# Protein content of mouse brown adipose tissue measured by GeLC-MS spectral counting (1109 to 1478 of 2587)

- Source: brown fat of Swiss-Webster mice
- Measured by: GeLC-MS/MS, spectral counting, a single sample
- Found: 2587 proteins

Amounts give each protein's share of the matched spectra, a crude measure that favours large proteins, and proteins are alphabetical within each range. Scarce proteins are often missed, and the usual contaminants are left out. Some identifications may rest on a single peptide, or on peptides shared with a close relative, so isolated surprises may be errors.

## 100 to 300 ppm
Gene name	Protein
1110020P15Rik	Cytochrome b-c1 complex subunit 9
1700021F05Rik	Uncharacterized protein C6orf203 homolog
1700034H14Rik	TIM21-like protein, mitochondrial
1700037H04Rik	UPF0687 protein C20orf27 homolog
2400001E08Rik	UPF0404 protein C11orf59 homolog
2810055F11Rik	Probable proline racemase
2900073G15Rik	myosin light chain, regulatory B-like
4933403F05Rik	Uncharacterized protein C18orf19 homolog
9430016H08Rik	Uncharacterized protein C2orf47 homolog, mitochondrial
A230051G13Rik	Putative transferase C1orf69 homolog, mitochondrial
A230067G21Rik	250 kDa substrate of Akt
Aak1	AP2-associated protein kinase 1
Abca1	Phospholipid-transporting ATPase ABCA1
Abcb8	Mitochondrial potassium channel ATP-binding subunit
Abcc1	Multidrug resistance-associated protein 1
Abcd2	ATP-binding cassette sub-family D member 2
Abhd14b	Putative protein-lysine deacylase ABHD14B
Acp1	Low molecular weight phosphotyrosine protein phosphatase
Acp6	Lysophosphatidic acid phosphatase type 6
Actn1	Alpha-actinin-1
Actr1a	Alpha-centractin
Actr2	Actin-related protein 2
Adipoq	Adiponectin
Afm	Afamin
Agk	Acylglycerol kinase, mitochondrial
Ahnak2	similar to KIAA2019 protein
Akap9	A-kinase anchor protein 9
Akr7a5	Aflatoxin B1 aldehyde reductase member 2
Aldob	Fructose-bisphosphate aldolase B
Arf6	ADP-ribosylation factor 6
Arhgap1	Rho GTPase-activating protein 1
Arhgap18	Rho GTPase-activating protein 18
Arl2	ADP-ribosylation factor-like protein 2
Arpc3	Actin-related protein 2/3 complex subunit 3
Arpc4	Actin-related protein 2/3 complex subunit 4
Asna1	Arsenical pump-driving ATPase
Aspa	Aspartoacylase
Atp5k	ATP synthase subunit e, mitochondrial
Atp5l	Putative uncharacterized protein
AU018778	Putative uncharacterized protein
B230339M05Rik	Novel protein
B2m	Beta-2-microglobulin
Basp1	Brain acid soluble protein 1
BC026585	Quinone oxidoreductase-like protein 2
Bcap31	B-cell receptor-associated protein 31
Bcs1l	Mitochondrial chaperone BCS1
Bin1	Myc box-dependent-interacting protein 1
Blmh	Bleomycin hydrolase
Blvra	Biliverdin reductase A
Bpnt1	3'(2'),5'-bisphosphate nucleotidase 1
Brwd2	Bromodomain and WD repeat-containing protein 2
Bscl2	Seipin
C330023M02Rik	TPR repeat-containing protein C12orf30 homolog
Cacybp	Calcyclin-binding protein
Calm1	Calmodulin-1
Camk2d	Calcium/calmodulin-dependent protein kinase type II subunit delta
Carhsp1	Calcium-regulated heat stable protein 1
Casq1	Calsequestrin-1
Cbx3	Chromobox protein homolog 3
Ccdc44	Coiled-coil domain-containing protein 44
Ccdc90a	Coiled-coil domain-containing protein 90A, mitochondrial
Ccdc90b	Coiled-coil domain-containing protein 90B, mitochondrial
Cecr5	Cat eye syndrome critical region protein 5 homolog
Cfl1	Cofilin-1
Chchd6	MICOS complex subunit Mic25
Ckap4	Cytoskeleton-associated protein 4
Clic1	Chloride intracellular channel protein 1
Clpp	ATP-dependent Clp protease proteolytic subunit, mitochondrial
Cmbl	Carboxymethylenebutenolidase homolog
Col1a2	Collagen alpha-2(I) chain
Comtd1	Catechol O-methyltransferase domain-containing protein 1
Cops8	COP9 signalosome complex subunit 8
Coq10a	coenzyme Q10 homolog A
Cpne3	Copine-3
Cpped1	Serine/threonine-protein phosphatase CPPED1
Ctnnb1	Catenin beta-1
Ctsz	Cathepsin Z
Cul1	Cullin-1
Cul3	Cullin-3
CYTB	Cytochrome b
D10Wsu52e	UPF0027 protein C22orf28 homolog
Dap3	Small ribosomal subunit protein mS29
Dbi	Acyl-CoA-binding protein
Ddx6	Probable ATP-dependent RNA helicase DDX6
Dennd4c	DENN domain-containing protein 4C
Dguok	Deoxyguanosine kinase, mitochondrial
Diap1	Protein diaphanous homolog 1
Diap2	diaphanous homolog 2 isoform 2
Dnaja1	DnaJ homolog subfamily A member 1
Dnaja2	DnaJ homolog subfamily A member 2
Dnajc13	DnaJ (Hsp40) homolog, subfamily C, member 13
Dnajc7	DnaJ homolog subfamily C member 7
Dnm1	Dynamin-1
Dpyd	Dihydropyrimidine dehydrogenase [NADP(+)]
Dusp3	Dual specificity protein phosphatase 3
Dync1li1	Cytoplasmic dynein 1 light intermediate chain 1
Ecsit	Evolutionarily conserved signaling intermediate in Toll pathway, mitochondrial
Efr3a	Protein EFR3 homolog A
Eftud1	Elongation factor Tu GTP-binding domain-containing protein 1
Egfr	Epidermal growth factor receptor
Ehd4	EH domain-containing protein 4
Eif2b5	Translation initiation factor eIF2B subunit epsilon
Eif2s3x	Eukaryotic translation initiation factor 2 subunit 3, X-linked
Eif3i	Eukaryotic translation initiation factor 3 subunit I
Eif3m	Eukaryotic translation initiation factor 3 subunit M
Eif4b	Eukaryotic translation initiation factor 4B
Elac2	Zinc phosphodiesterase ELAC protein 2
Elovl6	Very long chain fatty acid elongase 6
Entpd5	Ectonucleoside triphosphate diphosphohydrolase 5
Epb4.1	Protein 4.1
Eps15	Epidermal growth factor receptor substrate 15
Eps15l1	Epidermal growth factor receptor substrate 15-like 1
Erlin2	Erlin-2
Etf1	Eukaryotic peptide chain release factor subunit 1
Ewsr1	RNA-binding protein EWS
Fam129b	Niban-like protein 1
Fam62b	Extended synaptotagmin-2
Fam73b	Protein FAM73B
Farsa	Phenylalanine--tRNA ligase alpha subunit
Fdps	Farnesyl pyrophosphate synthase
Fdxr	NADPH:adrenodoxin oxidoreductase, mitochondrial
Fhod1	FH1/FH2 domain-containing protein 1
Fkbp15	FK506-binding protein 15
Fkbp3	Peptidyl-prolyl cis-trans isomerase FKBP3
Fryl	furry homolog-like isoform 1
G3bp1	Ras GTPase-activating protein-binding protein 1
Gak	Cyclin-G-associated kinase
Gcsh	Glycine cleavage system H protein, mitochondrial
Gfap	Glial fibrillary acidic protein
Gimap4	GTPase IMAP family member 4
Glo1	Lactoylglutathione lyase
Gm10191	60S ribosomal protein L31
Gm10321	60S ribosomal protein L9
Gm10333	Nuclear transport factor 2
Gm11230	similar to ribosomal protein
Gm3531	Transcription factor BTF3
Gm4149	Putative uncharacterized protein
Gm4892	similar to QM protein
Gm4963	similar to ribosomal protein S25
Gm5409	Try10-like trypsinogen
Gm5462	similar to 40S ribosomal protein S12
Gm5805	similar to 40S ribosomal protein S14 isoform 1
Gm5900	Mitogen-activated protein kinase scaffold protein 1
Gm9803	Mitochondrial import inner membrane translocase subunit Tim16
Gmpr	GMP reductase 1
Gna11	Guanine nucleotide-binding protein subunit alpha-11
Gnai2	Guanine nucleotide-binding protein G(i) subunit alpha-2
Golga2	Golgin subfamily A member 2
Gpd1l	Glycerol-3-phosphate dehydrogenase 1-like protein
Gpld1	Phosphatidylinositol-glycan-specific phospholipase D
Gspt1	Eukaryotic peptide chain release factor GTP-binding subunit ERF3A
Gsr	Glutathione reductase, mitochondrial
Gstm5	Glutathione S-transferase Mu 5
Gstp2	Glutathione S-transferase P 2
Gstt2	Glutathione S-transferase theta-2
Hagh	Hydroxyacylglutathione hydrolase, mitochondrial
Hars	Histidyl-tRNA synthetase, cytoplasmic
Hdgf	Hepatoma-derived growth factor
Hectd3	E3 ubiquitin-protein ligase HECTD3
Hint3	Adenosine 5'-monophosphoramidase HINT3
Hip1r	Huntingtin-interacting protein 1-related protein
Hnrnpul1	Heterogeneous nuclear ribonucleoprotein U-like protein 1
Hook3	Protein Hook homolog 3
Hras1	
Hsd11b1	11-beta-hydroxysteroid dehydrogenase 1
Hspa12b	Heat shock 70 kDa protein 12B
Htra2	Serine protease HTRA2, mitochondrial
Ighg1	Ig gamma-1 chain C region, membrane-bound form
Impa1	Inositol monophosphatase 1
Impa2	Inositol monophosphatase 2
Itih3	Inter-alpha-trypsin inhibitor heavy chain H3
Kctd12	BTB/POZ domain-containing protein KCTD12
Krt20	Keratin, type I cytoskeletal 20
L2hgdh	L-2-hydroxyglutarate dehydrogenase, mitochondrial
Lamb2	Laminin subunit beta-2
Lman2	Vesicular integral-membrane protein VIP36
LOC100040592	Hydroxymethylglutaryl-CoA synthase, cytoplasmic
LOC100044135	APAF1-interacting protein
LOC100044874	MCG129835, isoform CRA_b
LOC100045999	GTP-binding nuclear protein Ran
LOC100046081	Ubiquitin thioesterase OTUB1
LOC100047658	Eukaryotic translation initiation factor 5
LOC100048622	Calcium-binding protein p22
Lonp2	Lon protease homolog 2, peroxisomal
Lpp	Lipoma-preferred partner homolog
M6prbp1	Mannose-6-phosphate receptor-binding protein 1
Man2c1	Alpha-mannosidase 2C1
Manf	Mesencephalic astrocyte-derived neurotrophic factor
Mat2a	S-adenosylmethionine synthase isoform type-2
Matr3	Matrin-3
Mbp	Myelin basic protein
Mcat	Malonyl-CoA-acyl carrier protein transacylase, mitochondrial
Mettl7a1	MCG20149, isoform CRA_a
Mgst3	Glutathione S-transferase 3, mitochondrial
Mipep	Mitochondrial intermediate peptidase
Mllt4	Afadin
Mmrn2	Multimerin-2
Mpdu1	Mannose-P-dolichol utilization defect 1 protein
Mrpl1	Large ribosomal subunit protein uL1m
Mrpl10	Large ribosomal subunit protein uL10m
Mrpl11	Large ribosomal subunit protein uL11m
Mrpl12	Large ribosomal subunit protein bL12m
Mrpl21	Large ribosomal subunit protein bL21m
Mrpl22	Large ribosomal subunit protein uL22m
Mrpl37	Large ribosomal subunit protein mL37
Mrpl44	Large ribosomal subunit protein mL44
Mrpl9	Large ribosomal subunit protein bL9m
Mrps11	Small ribosomal subunit protein uS11m
Mrps18b	Small ribosomal subunit protein mS40
Mrps27	Small ribosomal subunit protein mS27
Mrps30	Large ribosomal subunit protein mL65
Mrps34	Small ribosomal subunit protein mS34
Mrps5	Small ribosomal subunit protein uS5m
Myadm	Myeloid-associated differentiation marker
Nae1	NEDD8-activating enzyme E1 regulatory subunit
Nap1l4	Nucleosome assembly protein 1-like 4
Naprt1	Nicotinate phosphoribosyltransferase
Ncstn	Nicastrin
ND4L	NADH dehydrogenase subunit 4L
Ndufa3	NADH dehydrogenase [ubiquinone] 1 alpha subcomplex subunit 3
Ndufab1	Acyl carrier protein, mitochondrial
Ndufaf2	NADH dehydrogenase [ubiquinone] 1 alpha subcomplex assembly factor 2
Ndufb2	NADH dehydrogenase [ubiquinone] 1 beta subcomplex subunit 2, mitochondrial
Nedd4l	E3 ubiquitin-protein ligase NEDD4-like
Nfs1	Cysteine desulfurase
Nid2	Nidogen-2
Nit1	Deaminated glutathione amidase
Nploc4	Nuclear protein localization protein 4 homolog
Nucb1	Nucleobindin-1
Nudt13	NAD(P)H pyrophosphatase NUDT13, mitochondrial
Nudt2	Bis(5'-nucleosyl)-tetraphosphatase [asymmetrical]
Nudt7	Peroxisomal coenzyme A diphosphatase NUDT7
Nup155	Nuclear pore complex protein Nup155
Odz4	Teneurin-4
Ogfr	Opioid growth factor receptor
Oxr1	Oxidation resistance protein 1
Oxsr1	Serine/threonine-protein kinase OSR1
Pabpc2	poly A binding protein, cytoplasmic 2
Pacsin2	Protein kinase C and casein kinase substrate in neurons protein 2
Parva	Alpha-parvin
Pcmt1	Protein-L-isoaspartate(D-aspartate) O-methyltransferase
Pdk1	[Pyruvate dehydrogenase (acetyl-transferring)] kinase isozyme 1, mitochondrial
Pds5a	Sister chromatid cohesion protein PDS5 homolog A
Pdxk	Pyridoxal kinase
Pex14	Peroxisomal membrane protein PEX14
Pgp	Glycerol-3-phosphate phosphatase
Pgrmc2	Membrane-associated progesterone receptor component 2
Phgdh	D-3-phosphoglycerate dehydrogenase
Phkb	Phosphorylase b kinase regulatory subunit beta
Pitpna	Phosphatidylinositol transfer protein alpha isoform
Pkn1	Serine/threonine-protein kinase N1
Plcb1	1-phosphatidylinositol 4,5-bisphosphate phosphodiesterase beta-1
Plcd1	1-phosphatidylinositol 4,5-bisphosphate phosphodiesterase delta-1
Plp1	Myelin proteolipid protein
Pnkd	Probable thioesterase PNKD
Poldip2	Polymerase delta-interacting protein 2
Ppic	Peptidyl-prolyl cis-trans isomerase C
Ppid	Peptidyl-prolyl cis-trans isomerase D
Ppp2r2a	Serine/threonine-protein phosphatase 2A 55 kDa regulatory subunit B alpha isoform
Ppp2r4	Serine/threonine-protein phosphatase 2A regulatory subunit B'
Ppp5c	Serine/threonine-protein phosphatase 5
Prkaa1	5'-AMP-activated protein kinase catalytic subunit alpha-1
Prkar2a	cAMP-dependent protein kinase type II-alpha regulatory subunit
Psap	Prosaposin
Psma7	Proteasome subunit alpha type-7
Psmc4	26S proteasome regulatory subunit 6B
Psmd12	26S proteasome non-ATPase regulatory subunit 12
Psmd6	26S proteasome non-ATPase regulatory subunit 6
Psmd7	26S proteasome non-ATPase regulatory subunit 7
Ptbp1	Polypyrimidine tract-binding protein 1
Ptma	Prothymosin alpha
Ptpn23	Tyrosine-protein phosphatase non-receptor type 23
Purb	Transcriptional regulator protein Pur-beta
Pxn	Paxillin
Rab3b	Ras-related protein Rab-3B
Rabgap1	Rab GTPase-activating protein 1
Rars2	Probable arginine--tRNA ligase, mitochondrial
Rasip1	Ras-interacting protein 1
Rasl2-9	GTP-binding nuclear protein Ran, testis-specific isoform
Rdh14	Retinol dehydrogenase 14
Rer1	Protein RER1
Rnf123	E3 ubiquitin-protein ligase RNF123
Rpl13a	Large ribosomal subunit protein uL13
Rpl14	Large ribosomal subunit protein eL14
Rpl15	Large ribosomal subunit protein eL15
Rpl17	Large ribosomal subunit protein uL22
Rpl18	Large ribosomal subunit protein eL18
Rpl18a	Large ribosomal subunit protein eL20
Rplp1	Large ribosomal subunit protein P1
Rplp2	Large ribosomal subunit protein P2
Rps14	Small ribosomal subunit protein uS11
Rps2	Small ribosomal subunit protein uS5
Rps23	Small ribosomal subunit protein uS12
Rragc	Ras-related GTP-binding protein C
Rras	Ras-related protein R-Ras
Rras2	Ras-related protein R-Ras2
Rtn2	Reticulon-2
S100a1	Protein S100-A1
Sar1b	Small COPII coat GTPase SAR1B
Sars	Seryl-aminoacyl-tRNA synthetase, isoform CRA_b
Sart3	Spliceosome associated factor 3, U4/U6 recycling protein
Scd1	Acyl-CoA desaturase 1
Scfd1	Sec1 family domain-containing protein 1
Scyl1	N-terminal kinase-like protein
Sdhd	Succinate dehydrogenase [ubiquinone] cytochrome b small subunit, mitochondrial
Sec23b	Protein transport protein Sec23B
Sec23ip	SEC23-interacting protein
Sec24b	Sec24 related gene family, member B
Sept11	Septin-11
Serbp1	SERPINE1 mRNA-binding protein 1
Serhl	Serine hydrolase-like protein
Serpina1d	Alpha-1-antitrypsin 1-4
Serping1	Plasma protease C1 inhibitor
Set	Protein SET
Sf3b1	Splicing factor 3B subunit 1
Sh3bgrl	Adapter Sh3bgrl
Sh3glb1	Endophilin-B1
Shmt2	Serine hydroxymethyltransferase, mitochondrial
Slc12a2	Solute carrier family 12 member 2
Slc12a7	Solute carrier family 12 member 7
Slc1a3	Excitatory amino acid transporter 1
Slc25a10	Mitochondrial dicarboxylate carrier
Slc36a2	Proton-coupled amino acid transporter 2
Slfn5	Schlafen family member 5
Smc3	Structural maintenance of chromosomes protein 3
Smg1	Serine/threonine-protein kinase SMG1
Snap91	Clathrin coat assembly protein AP180
Snx3	Sorting nexin-3
Srp68	Signal recognition particle subunit SRP68
St13	Hsc70-interacting protein
Stab1	Stabilin-1
Stxbp1	Syntaxin-binding protein 1
Sugt1	Protein SGT1 homolog
Supt5h	Transcription elongation factor SPT5
Supv3l1	ATP-dependent RNA helicase SUPV3L1, mitochondrial
Surf4	Surfeit locus protein 4
Syn1	Synapsin-1
Sypl2	Synaptophysin-like protein 2
Tars2	Threonine--tRNA ligase, mitochondrial
Tarsl2	Probable threonyl-tRNA synthetase 2, cytoplasmic
Tbca	Tubulin-specific chaperone A
Thbs1	Thrombospondin-1
Timm13	Mitochondrial import inner membrane translocase subunit Tim13
Timm23	Mitochondrial import inner membrane translocase subunit Tim23
Tiprl	TIP41-like protein
Tmem186	Transmembrane protein 186
Tmem65	Transmembrane protein 65
Tpd52l2	Tumor protein D54
Tpm4	Tropomyosin alpha-4 chain
Tppp3	Tubulin polymerization-promoting protein family member 3
Tpr	Nucleoprotein TPR
Tsn	Translin
Ttc15	Tetratricopeptide repeat protein 15
Tubb3	Tubulin beta-3 chain
Uba2	SUMO-activating enzyme subunit 2
Uba6	Ubiquitin-like modifier-activating enzyme 6
Ube2k	Ubiquitin-conjugating enzyme E2 K
Ube3a	Ubiquitin-protein ligase E3A
Urod	Uroporphyrinogen decarboxylase
Usp10	Ubiquitin carboxyl-terminal hydrolase 10
Usp15	Ubiquitin carboxyl-terminal hydrolase 15
Usp19	Ubiquitin carboxyl-terminal hydrolase 19
Usp25	Ubiquitin carboxyl-terminal hydrolase 25
Usp4	Ubiquitin carboxyl-terminal hydrolase 4
Vac14	Protein VAC14 homolog
Vat1	Synaptic vesicle membrane protein VAT-1 homolog
Vps26a	Vacuolar protein sorting-associated protein 26A
Vtn	Vitronectin
Wnk1	Serine/threonine-protein kinase WNK1
Ywhah	14-3-3 protein eta